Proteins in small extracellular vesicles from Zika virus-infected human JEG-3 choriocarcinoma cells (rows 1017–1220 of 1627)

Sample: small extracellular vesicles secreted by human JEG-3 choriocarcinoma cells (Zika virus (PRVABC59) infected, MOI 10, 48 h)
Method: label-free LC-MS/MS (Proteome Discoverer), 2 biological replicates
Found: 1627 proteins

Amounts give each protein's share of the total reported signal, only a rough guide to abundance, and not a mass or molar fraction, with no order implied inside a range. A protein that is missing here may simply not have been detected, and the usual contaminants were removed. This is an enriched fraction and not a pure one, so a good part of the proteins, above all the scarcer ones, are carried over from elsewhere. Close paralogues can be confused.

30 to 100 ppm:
Gene name,Protein id,Description
A1BG,P04217,Alpha-1B-glycoprotein
ABR,Q12979,Active breakpoint cluster region-related protein
ACIN1,Q9UKV3,Apoptotic chromatin condensation inducer in the nucleus
ACO1,P21399,Cytoplasmic aconitate hydratase
ACTBL2,Q562R1,Beta-actin-like protein 2
AHCYL1,O43865,S-adenosylhomocysteine hydrolase-like protein 1
AIMP2,Q13155,Aminoacyl tRNA synthase complex-interacting multifunctional protein 2
AIP,A0A804HKL7,AH receptor-interacting protein
AKAP12,Q02952,A-kinase anchor protein 12
ALDH9A1,P49189,4-trimethylaminobutyraldehyde dehydrogenase
AMY1A,P0DUB6,Alpha-amylase 1A
ANXA11,P50995,Annexin A11
AP1G1,O43747,AP-1 complex subunit gamma-1
AP2A2,O94973,AP-2 complex subunit alpha-2
ASAH1,A0A1B0GW68,Ceramidase
ASNS,P08243,Asparagine synthetase [glutamine-hydrolyzing]
ATP5F1B,P06576,"ATP synthase F(1) complex subunit beta, mitochondrial"
ATRN,O75882,Attractin
B3GNT2,Q9NY97,"N-acetyllactosaminide beta-1,3-N-acetylglucosaminyltransferase 2"
BAG6,A0A024RCR6,BCL2-associated athanogene 6
BLMH,Q13867,Bleomycin hydrolase
BLVRB,P30043,Flavin reductase (NADPH)
CAPNS1,P04632,Calpain small subunit 1
CARM1,Q86X55,Histone-arginine methyltransferase CARM1
CAST,A0A6Q8PFE5,Calpain inhibitor
CLN5,O75503,Bis(monoacylglycero)phosphate synthase CLN5
COMP,P49747,Cartilage oligomeric matrix protein
COPS2,P61201,COP9 signalosome complex subunit 2
COPS7B,Q9H9Q2,COP9 signalosome complex subunit 7b
CPSF6,F8WJN3,Cleavage and polyadenylation specificity factor subunit 6
CRIP2,P52943,Cysteine-rich protein 2
CSTF2,P33240,Cleavage stimulation factor subunit 2
CSTF3,Q12996,Cleavage stimulation factor subunit 3
CTNNA2,P26232,Catenin alpha-2
CYB5R2,Q6BCY4,NADH-cytochrome b5 reductase 2
DBI,B8ZWD1,Acyl-CoA-binding protein
DCPS,Q96C86,m7GpppX diphosphatase
DCTPP1,Q9H773,dCTP pyrophosphatase 1
DCUN1D1,Q96GG9,DCN1-like protein 1
DCXR,J3KS22,L-xylulose reductase
DDI2,Q5TDH0,Protein DDI1 homolog 2
DLD,P09622,"Dihydrolipoyl dehydrogenase, mitochondrial"
DNAJC7,K7EIH8,DnaJ homolog subfamily C member 7
DPYSL2,Q16555,Dihydropyrimidinase-related protein 2
EFNA1,P20827,Ephrin-A1
EIF1,P41567,Eukaryotic translation initiation factor 1
EIF2S2,P20042,Eukaryotic translation initiation factor 2 subunit 2
ELAVL1,Q15717,ELAV-like protein 1
ENG,P17813,Endoglin
EPCAM,P16422,Epithelial cell adhesion molecule
EPHB3,P54753,Ephrin type-B receptor 3
ERVFRD-1,P60508,Syncytin-2
EXOSC2,Q13868,Exosome complex component RRP4
FBXL18,Q96ME1,F-box/LRR-repeat protein 18
FBXO22,Q8NEZ5,F-box only protein 22
FERMT2,A0A0U1RRM8,Fermitin family homolog 2
FKBP2,P26885,Peptidyl-prolyl cis-trans isomerase FKBP2
FLII,Q13045,Protein flightless-1 homolog
FUCA1,P04066,Tissue alpha-L-fucosidase
GALNT2,Q10471,Polypeptide N-acetylgalactosaminyltransferase 2
GAN,Q9H2C0,Gigaxonin
HLA-G,P17693,"HLA class I histocompatibility antigen, alpha chain G"
HNRNPA0,Q13151,Heterogeneous nuclear ribonucleoprotein A0
HNRNPM,A0A087X0X3,Heterogeneous nuclear ribonucleoprotein M
HSP90AB4P,Q58FF6,Putative heat shock protein HSP 90-beta 4
HTRA4,P83105,Serine protease HTRA4
IL1RAP,Q9NPH3,Interleukin-1 receptor accessory protein
IMPDH2,A0A7I2YQK5,Inosine-5'-monophosphate dehydrogenase
IST1,P53990,IST1 homolog
ITGB1,E7EUI6,Integrin beta
ITSN1,Q15811,Intersectin-1
KPNA4,O00629,Importin subunit alpha-3
KYAT3,Q6YP21,Kynurenine--oxoglutarate transaminase 3
LAMP2,P13473,Lysosome-associated membrane glycoprotein 2
LASP1,Q14847,LIM and SH3 domain protein 1
LIMA1,Q9UHB6,LIM domain and actin-binding protein 1
LSM12,K7ELG9,Protein LSM12 homolog
MACROH2A1,O75367,Core histone macro-H2A.1
MAN1A1,P33908,"Mannosyl-oligosaccharide 1,2-alpha-mannosidase IA"
MCM4,A0A3B3IT92,DNA replication licensing factor MCM4
MCM7,P33993,DNA replication licensing factor MCM7
METRNL,Q641Q3,Meteorin-like protein
MGAT3,Q09327,"Beta-1,4-mannosyl-glycoprotein 4-beta-N-acetylglucosaminyltransferase"
MIF,P14174,Macrophage migration inhibitory factor
MKI67,P46013,Proliferation marker protein Ki-67
MMP19,Q99542,Matrix metalloproteinase-19
MPST,P25325,3-mercaptopyruvate sulfurtransferase
MTPN,P58546,Myotrophin
NAE1,Q13564,NEDD8-activating enzyme E1 regulatory subunit
NAXE,Q8NCW5,NAD(P)H-hydrate epimerase
NCK2,O43639,Cytoplasmic protein NCK2
NCKAP1,Q9Y2A7,Nck-associated protein 1
NECTIN2,Q92692,Nectin-2
NIT1,Q86X76,Deaminated glutathione amidase
NRBP1,Q9UHY1,Nuclear receptor-binding protein
NUCKS1,Q9H1E3,Nuclear ubiquitous casein and cyclin-dependent kinase substrate 1
NUDT16,Q96DE0,U8 snoRNA-decapping enzyme
NUDT9,Q9BW91,"ADP-ribose pyrophosphatase, mitochondrial"
NUP214,P35658,Nuclear pore complex protein Nup214
OLFML1,Q6UWY5,Olfactomedin-like protein 1
OSBPL9,Q96SU4,Oxysterol-binding protein-related protein 9
PAM,A0A8C8KD64,Peptidyl-glycine alpha-amidating monooxygenase
PAWR,Q96IZ0,PRKC apoptosis WT1 regulator protein
PAXX,Q9BUH6,Protein PAXX
PCSK5,Q92824,Proprotein convertase subtilisin/kexin type 5
PDAP1,Q13442,28 kDa heat- and acid-stable phosphoprotein
PDCL3,Q9H2J4,Phosducin-like protein 3
PFDN1,E5RGS4,Prefoldin subunit 1
PIN4,Q9Y237,Peptidyl-prolyl cis-trans isomerase NIMA-interacting 4
PLA2G15,Q8NCC3,Lysosomal phospholipase A and acyltransferase
PLIN3,O60664,Perilipin-3
PLOD1,Q02809,"Procollagen-lysine,2-oxoglutarate 5-dioxygenase 1"
PPIC,P45877,Peptidyl-prolyl cis-trans isomerase C
PPP1CB,P62140,Serine/threonine-protein phosphatase PP1-beta catalytic subunit
PPP1R12A,O14974,Protein phosphatase 1 regulatory subunit 12A
PPP1R7,H7C003,Protein phosphatase 1 regulatory subunit 7
PPP2R2A,P63151,Serine/threonine-protein phosphatase 2A 55 kDa regulatory subunit B alpha isoform
PPP4C,P60510,Serine/threonine-protein phosphatase 4 catalytic subunit
PPWD1,Q96BP3,Peptidylprolyl isomerase domain and WD repeat-containing protein 1
PRPF4,O43172,U4/U6 small nuclear ribonucleoprotein Prp4
PSMC5,P62195,26S proteasome regulatory subunit 8
PSMD14,O00487,26S proteasome non-ATPase regulatory subunit 14
PSMD4,A6PVX3,26S proteasome non-ATPase regulatory subunit 4
PSMD8,P48556,26S proteasome non-ATPase regulatory subunit 8
PTPRK,E9PGC5,Protein-tyrosine-phosphatase
QDPR,P09417,Dihydropteridine reductase
RAB14,X6RFL8,Ras-related protein Rab-14
RAB2B,A0A3B3ITL1,Ras-related protein Rab-2B
RAB5C,P51148,Ras-related protein Rab-5C
RANBP2,P49792,E3 SUMO-protein ligase RanBP2
RAP1A,P62834,Ras-related protein Rap-1A
RBBP7,E9PC52,Histone-binding protein RBBP7
RBM39,G3XAC6,RNA-binding protein 39
RNASET2,D6RHI9,Ribonuclease T2
RPIA,P49247,Ribose-5-phosphate isomerase
RPL23,P62829,Large ribosomal subunit protein uL14
RPL23A,K7EJV9,60S ribosomal protein L23a
RPL27A,E9PLL6,60S ribosomal protein L27a
RPS21,P63220,Small ribosomal subunit protein eS21
RPS27,P42677,Small ribosomal subunit protein eS27
RPS7,P62081,Small ribosomal subunit protein eS7
SEC24D,O94855,Protein transport protein Sec24D
SEPTIN6,Q14141,Septin-6
SKP1,F8W8N3,Cyclin-A/CDK2-associated protein p19
SLC29A1,Q99808,Equilibrative nucleoside transporter 1
SLC7A5,Q01650,Large neutral amino acids transporter small subunit 1
SNRPA,P09012,U1 small nuclear ribonucleoprotein A
SNRPD1,P62314,Small nuclear ribonucleoprotein Sm D1
SNRPD2,P62316,Small nuclear ribonucleoprotein Sm D2
SNU13,A0A3B3IUA2,Ribonucloprotein
SRSF2,J3KP15,Serine/arginine-rich splicing factor 2
STARD10,F5H8H3,START domain-containing protein 10
STX12,Q86Y82,Syntaxin-12
SUMF2,A0A494C1B1,Inactive C-alpha-formylglycine-generating enzyme 2
TBCA,O75347,Tubulin-specific chaperone A
TGOLN2,O43493,Trans-Golgi network integral membrane protein 2
THOP1,P52888,Thimet oligopeptidase
TIPRL,O75663,TIP41-like protein
TMED7,Q9Y3B3,Transmembrane emp24 domain-containing protein 7
TMOD3,Q9NYL9,Tropomodulin-3
TOM1,O60784,Target of Myb1 membrane trafficking protein
TPD52,P55327,Tumor protein D52
TSNAX,Q99598,Translin-associated protein X
TTC1,A0A804HIB8,Tetratricopeptide repeat protein 1
TWF2,A0A7I2V2U8,Twinfilin-2
UBA2,Q9UBT2,SUMO-activating enzyme subunit 2
UBE2B,P63146,Ubiquitin-conjugating enzyme E2 B
UBE2E2,Q96LR5,Ubiquitin-conjugating enzyme E2 E2
UFD1,Q92890,Ubiquitin recognition factor in ER-associated degradation protein 1
UFM1,P61960,Ubiquitin-fold modifier 1
UPF1,Q92900,Regulator of nonsense transcripts 1
UPP1,Q16831,Uridine phosphorylase 1
USP10,Q14694,Ubiquitin carboxyl-terminal hydrolase 10
USP7,Q93009,Ubiquitin carboxyl-terminal hydrolase 7
VDAC1,P21796,Non-selective voltage-gated ion channel VDAC1
YAP1,P46937,Transcriptional coactivator YAP1
YKT6,O15498,Synaptobrevin homolog YKT6
YTHDF2,Q9Y5A9,YTH domain-containing family protein 2

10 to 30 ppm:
Gene,Accession,Name
CCAR2,Q8N163,Cell cycle and apoptosis regulator protein 2
CES1,P23141,Liver carboxylesterase 1
CHMP4B,Q9H444,Charged multivesicular body protein 4b
CLASP1,Q7Z460,CLIP-associating protein 1
DAB2,P98082,Disabled homolog 2
DDX3X,O00571,ATP-dependent RNA helicase DDX3X
DERA,G3V158,2-deoxy-D-ribose 5-phosphate aldolase
DNAJB9,Q9UBS3,DnaJ homolog subfamily B member 9
DYNC1I2,Q13409,Cytoplasmic dynein 1 intermediate chain 2
FAM3C,Q92520,Protein FAM3C
GNPTG,A0A804HI41,N-acetylglucosamine-1-phosphotransferase subunit gamma
H3C1,P68431,Histone H3.1
INSL4,Q14641,Early placenta insulin-like peptide
IWS1,Q96ST2,Protein IWS1 homolog
JCHAIN,D6RHJ6,Immunoglobulin J chain
LRRC59,Q96AG4,Leucine-rich repeat-containing protein 59
NIT2,Q9NQR4,Omega-amidase NIT2
PPIL1,Q9Y3C6,Peptidyl-prolyl cis-trans isomerase-like 1
PRPF8,Q6P2Q9,Pre-mRNA-processing-splicing factor 8
PTRHD1,Q6GMV3,Putative peptidyl-tRNA hydrolase PTRHD1
RPL8,E9PKZ0,60S ribosomal protein L8
SEMA4D,Q92854,Semaphorin-4D
SLC16A1,P53985,Monocarboxylate transporter 1
SNRNP70,P08621,U1 small nuclear ribonucleoprotein 70 kDa
SUPT5H,O00267,Transcription elongation factor SPT5
VEGFA,A2A2V4,Vascular endothelial growth factor A